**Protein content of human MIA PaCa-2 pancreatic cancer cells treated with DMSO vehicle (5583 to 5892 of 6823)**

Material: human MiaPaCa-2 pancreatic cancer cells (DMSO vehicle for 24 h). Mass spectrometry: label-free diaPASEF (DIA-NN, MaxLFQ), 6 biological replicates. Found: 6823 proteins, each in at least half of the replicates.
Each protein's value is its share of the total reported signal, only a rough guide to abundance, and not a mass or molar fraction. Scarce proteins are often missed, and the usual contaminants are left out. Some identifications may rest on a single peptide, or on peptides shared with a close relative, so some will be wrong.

- PHYKPL 5-phosphohydroxy-L-lysine phospho-lyase | 11 ppm
- CEP192 Centrosomal protein of 192 kDa | 11 ppm
- MBP Myelin basic protein | 11 ppm
- EMSY BRCA2-interacting transcriptional repressor EMSY | 11 ppm
- MPP1 55 kDa erythrocyte membrane protein | 11 ppm
- ALG12 Dol-P-Man:Man(7)GlcNAc(2)-PP-Dol alpha-1,6-mannosyltransferase | 11 ppm
- SNUPN Snurportin-1 | 11 ppm
- SLC25A52 Mitochondrial nicotinamide adenine dinucleotide transporter SLC25A52 | 11 ppm
- TLCD3A TLC domain-containing protein 3A | 11 ppm
- GPC1 Glypican-1 | 11 ppm
- TOP1MT DNA topoisomerase I, mitochondrial | 11 ppm, seen in 3 of 6
- ZER1 Protein zer-1 homolog | 11 ppm, seen in 5 of 6
- NME6 Nucleoside diphosphate kinase 6 | 11 ppm
- TSPAN15 Tetraspanin-15 | 11 ppm, seen in 5 of 6
- ZBTB7A Zinc finger and BTB domain-containing protein 7A | 11 ppm
- PKP2 Plakophilin-2 | 11 ppm
- C5orf24 UPF0461 protein C5orf24 | 11 ppm
- NDEL1/NDE1 Nuclear distribution protein nudE-like 1 | 11 ppm
- TCEAL1 Transcription elongation factor A protein-like 1 | 11 ppm
- MFSD8 Major facilitator superfamily domain-containing protein 8 | 11 ppm
- DENND11 DENN domain-containing protein 11 | 11 ppm
- POLE DNA polymerase epsilon catalytic subunit A | 11 ppm
- CHAF1A Chromatin assembly factor 1 subunit A | 11 ppm
- LRRC41 Leucine-rich repeat-containing protein 41 | 11 ppm
- FARP2 FERM, ARHGEF and pleckstrin domain-containing protein 2 | 11 ppm
- SMARCAL1 SWI/SNF-related matrix-associated actin-dependent regulator of chromatin subfamily A-like protein 1 | 11 ppm
- KHDC4 KH homology domain-containing protein 4 | 11 ppm
- METTL17 Ribosome assembly protein METTL17, mitochondrial | 11 ppm, seen in 4 of 6
- PCBP4 Poly(rC)-binding protein 4 | 11 ppm
- CHML Rab proteins geranylgeranyltransferase component A 2 | 11 ppm, seen in 5 of 6
- RPP21 Ribonuclease P protein subunit p21 | 11 ppm
- TCF20 Transcription factor 20 | 11 ppm
- ANKS1A Ankyrin repeat and SAM domain-containing protein 1A | 11 ppm
- VEZT Vezatin | 11 ppm
- TAOK3 Serine/threonine-protein kinase TAO3 | 11 ppm
- TEX30 Testis-expressed protein 30 | 11 ppm, seen in 5 of 6
- STXBP5L Syntaxin-binding protein 5-like | 11 ppm, seen in 3 of 6
- PLEKHM2 Pleckstrin homology domain-containing family M member 2 | 11 ppm
- KIAA1191 Putative monooxygenase p33MONOX | 11 ppm
- EPHX4 Epoxide hydrolase 4 | 11 ppm
- TRERF1 Transcriptional-regulating factor 1 | 11 ppm
- WBP4 WW domain-binding protein 4 | 11 ppm
- DROSHA Ribonuclease 3 | 11 ppm
- SYNM Synemin | 11 ppm
- ARL15 ADP-ribosylation factor-like protein 15 | 11 ppm
- ARFRP1 ADP-ribosylation factor-related protein 1 | 11 ppm
- ZGPAT Zinc finger CCCH-type with G patch domain-containing protein | 11 ppm
- WDCP WD repeat and coiled-coil-containing protein | 11 ppm
- MAN2A2/MAN2A1 Alpha-mannosidase 2x | 11 ppm
- CYLD Ubiquitin carboxyl-terminal hydrolase CYLD | 11 ppm
- ZDHHC5 Palmitoyltransferase ZDHHC5 | 11 ppm
- TBCEL Tubulin-specific chaperone cofactor E-like protein | 11 ppm
- GGNBP2 Gametogenetin-binding protein 2 | 11 ppm
- PLPP3 Phospholipid phosphatase 3 | 11 ppm
- BRI3 Membrane protein BRI3 | 11 ppm
- UBE2B Ubiquitin-conjugating enzyme E2 B | 11 ppm
- PLCD3 1-phosphatidylinositol 4,5-bisphosphate phosphodiesterase delta-3 | 11 ppm
- MAPKAP1 Target of rapamycin complex 2 subunit MAPKAP1 | 11 ppm
- CENPF Centromere protein F | 11 ppm
- CNEP1R1 Nuclear envelope phosphatase-regulatory subunit 1 | 11 ppm
- MKLN1 Muskelin | 11 ppm
- PCIF1 mRNA (2'-O-methyladenosine-N(6)-)-methyltransferase | 11 ppm
- ZFYVE26 Zinc finger FYVE domain-containing protein 26 | 11 ppm, seen in 5 of 6
- NSD2 Histone-lysine N-methyltransferase NSD2 | 11 ppm
- DGAT1 Diacylglycerol O-acyltransferase 1 | 11 ppm
- DHX34 Probable ATP-dependent RNA helicase DHX34 | 11 ppm
- LPCAT4 Lysophospholipid acyltransferase LPCAT4 | 11 ppm
- MT-CO3 Cytochrome c oxidase subunit 3 | 11 ppm
- SIAE Sialate O-acetylesterase | 11 ppm
- EFR3A Protein EFR3 homolog A | 11 ppm
- RASSF8 Ras association domain-containing protein 8 | 11 ppm
- TUBGCP4 Gamma-tubulin complex component 4 | 11 ppm
- ZKSCAN1 Zinc finger protein with KRAB and SCAN domains 1 | 11 ppm
- PGS1 CDP-diacylglycerol--glycerol-3-phosphate 3-phosphatidyltransferase, mitochondrial | 11 ppm
- CD68 Macrosialin | 11 ppm
- DLGAP5 Disks large-associated protein 5 | 11 ppm
- CLN5 Bis(monoacylglycero)phosphate synthase CLN5 | 11 ppm
- NR2C2 Nuclear receptor subfamily 2 group C member 2 | 11 ppm
- ICE2 Little elongation complex subunit 2 | 11 ppm
- NSMCE1 Non-structural maintenance of chromosomes element 1 homolog | 11 ppm
- MAD2L1BP MAD2L1-binding protein | 11 ppm
- LRIF1 Ligand-dependent nuclear receptor-interacting factor 1 | 11 ppm
- PPP2R2D Serine/threonine-protein phosphatase 2A 55 kDa regulatory subunit B delta isoform | 11 ppm
- NFRKB Nuclear factor related to kappa-B-binding protein | 11 ppm
- NOA1 Nitric oxide-associated protein 1 | 11 ppm
- GNPTG N-acetylglucosamine-1-phosphotransferase subunit gamma | 11 ppm, seen in 5 of 6
- C1orf198 Uncharacterized protein C1orf198 | 11 ppm
- CSF1 Macrophage colony-stimulating factor 1 | 11 ppm
- KLHL26 Kelch-like protein 26 | 11 ppm
- PPP2R3A Serine/threonine-protein phosphatase 2A regulatory subunit B'' subunit alpha | 11 ppm
- COX16 Cytochrome c oxidase assembly protein COX16 homolog, mitochondrial | 11 ppm
- HECTD4 Probable E3 ubiquitin-protein ligase HECTD4 | 11 ppm
- POMK Protein O-mannose kinase | 11 ppm
- ATRN Attractin | 11 ppm
- ARHGEF18 Rho guanine nucleotide exchange factor 18 | 11 ppm
- GLRX2 Glutaredoxin-2, mitochondrial | 11 ppm
- CNOT11 CCR4-NOT transcription complex subunit 11 | 11 ppm
- CCDC9B Coiled-coil domain-containing protein 9B | 11 ppm
- RSAD1 Radical S-adenosyl methionine domain-containing protein 1, mitochondrial | 11 ppm
- IRS2 Insulin receptor substrate 2 | 11 ppm
- PFDN5 Prefoldin subunit 5 | 11 ppm
- RANBP10/RANBP9 Ran-binding protein 10 | 11 ppm
- LGMN Legumain | 11 ppm
- TNRC6B Trinucleotide repeat-containing gene 6B protein | 11 ppm
- ST6GALNAC4 Alpha-N-acetyl-neuraminyl-2,3-beta-galactosyl-1,3-N-acetyl-galactosaminide alpha-2,6-sialyltransferase | 11 ppm
- IP6K1 Inositol hexakisphosphate kinase 1 | 11 ppm
- TGFBR3 Transforming growth factor beta receptor type 3 | 10 ppm
- KIF21A Kinesin-like protein KIF21A | 10 ppm
- CAPN5 Calpain-5 | 10 ppm
- EYA3 Protein phosphatase EYA3 | 10 ppm
- RBPJ Recombining binding protein suppressor of hairless | 10 ppm
- JUNB Transcription factor JunB | 10 ppm
- EXOG Nuclease EXOG, mitochondrial | 10 ppm, seen in 5 of 6
- IPO13 Importin-13 | 10 ppm
- INPP5F Phosphatidylinositide phosphatase SAC2 | 10 ppm
- BRD9 Bromodomain-containing protein 9 | 10 ppm
- ABL2 Tyrosine-protein kinase ABL2 | 10 ppm
- SMIM11 Small integral membrane protein 11 | 10 ppm
- ABHD17B Alpha/beta hydrolase domain-containing protein 17B | 10 ppm
- WRAP53 Telomerase Cajal body protein 1 | 10 ppm
- IFI16 Gamma-interferon-inducible protein 16 | 10 ppm
- PFDN4 Prefoldin subunit 4 | 10 ppm
- TCAF1 TRPM8 channel-associated factor 1 | 10 ppm
- CAMSAP1 Calmodulin-regulated spectrin-associated protein 1 | 10 ppm
- KLHDC10 Kelch domain-containing protein 10 | 10 ppm
- ICMT Protein-S-isoprenylcysteine O-methyltransferase | 10 ppm
- DTWD2 tRNA-uridine aminocarboxypropyltransferase 2 | 10 ppm, seen in 5 of 6
- TACC3 Transforming acidic coiled-coil-containing protein 3 | 10 ppm
- MAD2L2 Mitotic spindle assembly checkpoint protein MAD2B | 10 ppm, seen in 5 of 6
- WLS Protein wntless homolog | 10 ppm, seen in 5 of 6
- ZEB1 Zinc finger E-box-binding homeobox 1 | 10 ppm
- ERBB2 Receptor tyrosine-protein kinase erbB-2 | 10 ppm, seen in 5 of 6
- RTTN Rotatin | 10 ppm
- MED26 Mediator of RNA polymerase II transcription subunit 26 | 10 ppm
- CSNK1G3 Casein kinase I isoform gamma-3 | 10 ppm
- TSEN2 tRNA-splicing endonuclease subunit Sen2 | 10 ppm
- ACTR5 Actin-related protein 5 | 10 ppm
- ZNF146 Zinc finger protein OZF | 10 ppm
- CYB5R4 Cytochrome b5 reductase 4 | 10 ppm
- USP3 Ubiquitin carboxyl-terminal hydrolase 3 | 10 ppm
- SOCS6 Suppressor of cytokine signaling 6 | 10 ppm, seen in 5 of 6
- KDM5A Lysine-specific demethylase 5A | 10 ppm
- DNAJB2 DnaJ homolog subfamily B member 2 | 10 ppm
- CST3 Cystatin-C | 10 ppm
- KDM4A Lysine-specific demethylase 4A | 10 ppm
- PIAS1/PIAS2 E3 SUMO-protein ligase PIAS1 | 10 ppm
- DHRS13 Dehydrogenase/reductase SDR family member 13 | 10 ppm
- INSRR Insulin receptor-related protein | 10 ppm, seen in 4 of 6
- ZNFX1 NFX1-type zinc finger-containing protein 1 | 10 ppm
- NAGA Alpha-N-acetylgalactosaminidase | 10 ppm
- BMPR1A Bone morphogenetic protein receptor type-1A | 10 ppm
- TRAF6 TNF receptor-associated factor 6 | 10 ppm
- TWNK Twinkle mtDNA helicase | 10 ppm
- ARAP3 Arf-GAP with Rho-GAP domain, ANK repeat and PH domain-containing protein 3 | 10 ppm, seen in 5 of 6
- TAF1A TATA box-binding protein-associated factor RNA polymerase I subunit A | 10 ppm
- CCNY Cyclin-Y | 10 ppm
- BPGM Bisphosphoglycerate mutase | 10 ppm
- STX3 Syntaxin-3 | 10 ppm
- COL4A2 Collagen alpha-2(IV) chain | 10 ppm
- B4GALT1 Beta-1,4-galactosyltransferase 1 | 10 ppm
- AKAP10 A-kinase anchor protein 10, mitochondrial | 10 ppm
- TBC1D22A TBC1 domain family member 22A | 10 ppm
- TRAPPC10 Trafficking protein particle complex subunit 10 | 10 ppm
- MIS18BP1 Mis18-binding protein 1 | 10 ppm, seen in 3 of 6
- TMEM127 Transmembrane protein 127 | 10 ppm, seen in 4 of 6
- ARB2A Cotranscriptional regulator ARB2A | 10 ppm, seen in 5 of 6
- SNX18 Sorting nexin-18 | 10 ppm, seen in 5 of 6
- TMEM186 Transmembrane protein 186 | 10 ppm
- CLK3 Dual specificity protein kinase CLK3 | 10 ppm
- MAZ/VEZF1/PATZ1 Myc-associated zinc finger protein | 10 ppm, seen in 4 of 6
- ST7 Suppressor of tumorigenicity 7 protein | 10 ppm
- MMACHC Cyanocobalamin reductase / alkylcobalamin dealkylase | 10 ppm
- SYDE1 Rho GTPase-activating protein SYDE1 | 10 ppm
- SIDT2 SID1 transmembrane family member 2 | 10 ppm
- RHBDF2 Inactive rhomboid protein 2 | 10 ppm
- ZCCHC7 Zinc finger CCHC domain-containing protein 7 | 10 ppm
- FOXJ3 Forkhead box protein J3 | 10 ppm
- LENG1 Leukocyte receptor cluster member 1 | 10 ppm, seen in 5 of 6
- NXT1 NTF2-related export protein 1 | 10 ppm
- CIAO2B Cytosolic iron-sulfur assembly component 2B | 10 ppm
- PRKRIP1 PRKR-interacting protein 1 | 10 ppm
- YAE1 Protein YAE1 homolog | 10 ppm
- CCM2 Cerebral cavernous malformations 2 protein | 10 ppm
- PRAMEF18 PRAME family member 18 | 9.9 ppm, seen in 3 of 6
- RLF Zinc finger protein Rlf | 9.9 ppm
- PACC1 Proton-activated chloride channel | 9.9 ppm
- ZMYND11 Zinc finger MYND domain-containing protein 11 | 9.9 ppm
- CTDSP1 Carboxy-terminal domain RNA polymerase II polypeptide A small phosphatase 1 | 9.9 ppm
- SCAP Sterol regulatory element-binding protein cleavage-activating protein | 9.9 ppm, seen in 5 of 6
- GPX1 Glutathione peroxidase 1 | 9.9 ppm
- RPAP2 Putative RNA polymerase II subunit B1 CTD phosphatase RPAP2 | 9.9 ppm
- SLC7A6OS Probable RNA polymerase II nuclear localization protein SLC7A6OS | 9.9 ppm
- KLK6 Kallikrein-6 | 9.9 ppm, seen in 4 of 6
- ACBD6 Acyl-CoA-binding domain-containing protein 6 | 9.9 ppm
- SLC37A3 Sugar phosphate exchanger 3 | 9.9 ppm
- MTERF1 Transcription termination factor 1, mitochondrial | 9.9 ppm
- PCGF2 Polycomb group RING finger protein 2 | 9.9 ppm
- PGAP1 GPI inositol-deacylase | 9.9 ppm
- ANKMY2 Ankyrin repeat and MYND domain-containing protein 2 | 9.9 ppm
- SUV39H2 Histone-lysine N-methyltransferase SUV39H2 | 9.9 ppm, seen in 4 of 6
- THBS3 Thrombospondin-3 | 9.9 ppm, seen in 5 of 6
- WDR7 WD repeat-containing protein 7 | 9.9 ppm
- PLEKHF2 Pleckstrin homology domain-containing family F member 2 | 9.9 ppm
- SHKBP1 SH3KBP1-binding protein 1 | 9.9 ppm
- PNMA2 Paraneoplastic antigen Ma2 | 9.9 ppm
- STAT5B Signal transducer and activator of transcription 5B | 9.9 ppm
- CORO1A Coronin-1A | 9.9 ppm
- BRD7 Bromodomain-containing protein 7 | 9.9 ppm
- ARHGEF11 Rho guanine nucleotide exchange factor 11 | 9.8 ppm
- DNAJA4 DnaJ homolog subfamily A member 4 | 9.8 ppm
- ITPR1 Inositol 1,4,5-trisphosphate-gated calcium channel ITPR1 | 9.8 ppm
- NCAPG2 Condensin-2 complex subunit G2 | 9.8 ppm
- C18orf21 UPF0711 protein C18orf21 | 9.8 ppm
- GALNT6 Polypeptide N-acetylgalactosaminyltransferase 6 | 9.8 ppm, seen in 5 of 6
- MED13 Mediator of RNA polymerase II transcription subunit 13 | 9.8 ppm
- NAGLU Alpha-N-acetylglucosaminidase | 9.8 ppm
- TRIM4 E3 ubiquitin-protein ligase TRIM4 | 9.8 ppm
- ANKRD52 Serine/threonine-protein phosphatase 6 regulatory ankyrin repeat subunit C | 9.8 ppm, seen in 5 of 6
- ETFRF1 Electron transfer flavoprotein regulatory factor 1 | 9.7 ppm
- SLC25A40 Mitochondrial glutathione transporter SLC25A40 | 9.7 ppm
- FAM83D Protein FAM83D | 9.7 ppm, seen in 4 of 6
- APAF1 Apoptotic protease-activating factor 1 | 9.7 ppm
- PDK3 [Pyruvate dehydrogenase (acetyl-transferring)] kinase isozyme 3, mitochondrial | 9.7 ppm
- TAF8 Transcription initiation factor TFIID subunit 8 | 9.7 ppm
- STK17A Serine/threonine-protein kinase 17A | 9.7 ppm, seen in 4 of 6
- ZNF609 Zinc finger protein 609 | 9.7 ppm
- BET1L BET1-like protein | 9.7 ppm
- EPM2AIP1 EPM2A-interacting protein 1 | 9.7 ppm, seen in 5 of 6
- NIPA2 Magnesium transporter NIPA2 | 9.7 ppm
- ZDHHC3 Palmitoyltransferase ZDHHC3 | 9.7 ppm, seen in 5 of 6
- CDC42EP4 Cdc42 effector protein 4 | 9.7 ppm
- ANKRD27 Ankyrin repeat domain-containing protein 27 | 9.7 ppm
- DHX32 Putative pre-mRNA-splicing factor ATP-dependent RNA helicase DHX32 | 9.7 ppm
- TMEM259 Membralin | 9.7 ppm
- JMY Junction-mediating and -regulatory protein | 9.7 ppm
- IQSEC1 IQ motif and SEC7 domain-containing protein 1 | 9.7 ppm, seen in 5 of 6
- HAUS3 HAUS augmin-like complex subunit 3 | 9.6 ppm
- SOX13 Transcription factor SOX-13 | 9.6 ppm
- SIN3B Paired amphipathic helix protein Sin3b | 9.6 ppm
- HMMR Hyaluronan mediated motility receptor | 9.6 ppm, seen in 5 of 6
- SLC66A3 Solute carrier family 66 member 3 | 9.6 ppm
- PHLDA3 Pleckstrin homology-like domain family A member 3 | 9.6 ppm, seen in 5 of 6
- RAB30 Ras-related protein Rab-30 | 9.6 ppm, seen in 5 of 6
- ENOSF1 Mitochondrial enolase superfamily member 1 | 9.6 ppm
- PAPSS2 Bifunctional 3'-phosphoadenosine 5'-phosphosulfate synthase 2 | 9.6 ppm
- ZNF592 Zinc finger protein 592 | 9.6 ppm
- LMO7 LIM domain only protein 7 | 9.6 ppm
- FHIP1B FHF complex subunit HOOK-interacting protein 1B | 9.6 ppm
- AGFG2 Arf-GAP domain and FG repeat-containing protein 2 | 9.6 ppm
- PRTFDC1 Phosphoribosyltransferase domain-containing protein 1 | 9.6 ppm
- NAAA N-acylethanolamine-hydrolyzing acid amidase | 9.6 ppm
- RNF123 E3 ubiquitin-protein ligase RNF123 | 9.6 ppm
- TRIM5 Tripartite motif-containing protein 5 | 9.5 ppm
- NDE1 Nuclear distribution protein nudE homolog 1 | 9.5 ppm
- OPLAH 5-oxoprolinase | 9.5 ppm
- PPFIBP2 Liprin-beta-2 | 9.5 ppm
- SPG11 Spatacsin | 9.5 ppm
- PRXL2B Prostamide/prostaglandin F synthase | 9.5 ppm, seen in 5 of 6
- TLCD4 TLC domain-containing protein 4 | 9.5 ppm, seen in 5 of 6
- FOSL1 Fos-related antigen 1 | 9.5 ppm
- TNFRSF1A Tumor necrosis factor receptor superfamily member 1A | 9.5 ppm
- CCDC102A Coiled-coil domain-containing protein 102A | 9.5 ppm, seen in 5 of 6
- ARHGAP21 Rho GTPase-activating protein 21 | 9.5 ppm
- MINK1 Misshapen-like kinase 1 | 9.5 ppm
- ZNF451 E3 SUMO-protein ligase ZNF451 | 9.5 ppm
- PROSER2 Proline and serine-rich protein 2 | 9.4 ppm
- TONSL Tonsoku-like protein | 9.4 ppm, seen in 5 of 6
- TMEM65 Transmembrane protein 65 | 9.4 ppm, seen in 5 of 6
- ACOX3 Peroxisomal acyl-coenzyme A oxidase 3 | 9.4 ppm
- HERC5 E3 ISG15--protein ligase HERC5 | 9.4 ppm
- CDK19 Cyclin-dependent kinase 19 | 9.4 ppm
- ASXL2 Putative Polycomb group protein ASXL2 | 9.4 ppm
- MUL1 Mitochondrial ubiquitin ligase activator of NFKB 1 | 9.4 ppm
- BCAS3 BCAS3 microtubule associated cell migration factor | 9.4 ppm
- PFN3 Profilin-3 | 9.4 ppm, seen in 5 of 6
- IER3IP1 Immediate early response 3-interacting protein 1 | 9.4 ppm, seen in 5 of 6
- PARP12 Protein mono-ADP-ribosyltransferase PARP12 | 9.4 ppm
- TAPT1 Transmembrane anterior posterior transformation protein 1 homolog | 9.4 ppm
- CCNC Cyclin-C | 9.4 ppm, seen in 5 of 6
- SKA1 SKA complex subunit 1 | 9.4 ppm
- TAF3 Transcription initiation factor TFIID subunit 3 | 9.4 ppm
- SPIN2A/SPIN2B Spindlin-2A | 9.4 ppm, seen in 4 of 6
- ATF2 Cyclic AMP-dependent transcription factor ATF-2 | 9.3 ppm
- YJU2 Splicing factor YJU2 | 9.3 ppm
- ANKRD13A Ankyrin repeat domain-containing protein 13A | 9.3 ppm
- CPPED1 Serine/threonine-protein phosphatase CPPED1 | 9.3 ppm
- CABIN1 Calcineurin-binding protein cabin-1 | 9.3 ppm
- NCR3LG1 Natural cytotoxicity triggering receptor 3 ligand 1 | 9.3 ppm
- ADIRF Adipogenesis regulatory factor | 9.3 ppm
- TFDP1 Transcription factor Dp-1 | 9.3 ppm
- CADM4 Cell adhesion molecule 4 | 9.3 ppm
- CASTOR1 Cytosolic arginine sensor for mTORC1 subunit 1 | 9.3 ppm
- SNX19 Sorting nexin-19 | 9.3 ppm
- VPS35L VPS35 endosomal protein-sorting factor-like | 9.3 ppm
- NUSAP1 Nucleolar and spindle-associated protein 1 | 9.3 ppm
- RAB28 Ras-related protein Rab-28 | 9.3 ppm
- FLCN Folliculin | 9.3 ppm
- TCIRG1/ATP6V0A1/ATP6V0A2 V-type proton ATPase 116 kDa subunit a 3 | 9.2 ppm
- ZDHHC20 Palmitoyltransferase ZDHHC20 | 9.2 ppm
- CDK11A Cyclin-dependent kinase 11A | 9.2 ppm, seen in 5 of 6
- RAD51C DNA repair protein RAD51 homolog 3 | 9.2 ppm
- SGK1 Serine/threonine-protein kinase Sgk1 | 9.2 ppm
- APBA3 Amyloid-beta A4 precursor protein-binding family A member 3 | 9.2 ppm
- NSD3 Histone-lysine N-methyltransferase NSD3 | 9.2 ppm
- RNPC3 RNA-binding region-containing protein 3 | 9.2 ppm
- RELB Transcription factor RelB | 9.2 ppm
- CUEDC2 CUE domain-containing protein 2 | 9.2 ppm, seen in 5 of 6
- PI4K2B Phosphatidylinositol 4-kinase type 2-beta | 9.2 ppm
- CUX1 Protein CASP | 9.2 ppm
- GTPBP8 GTP-binding protein 8 | 9.2 ppm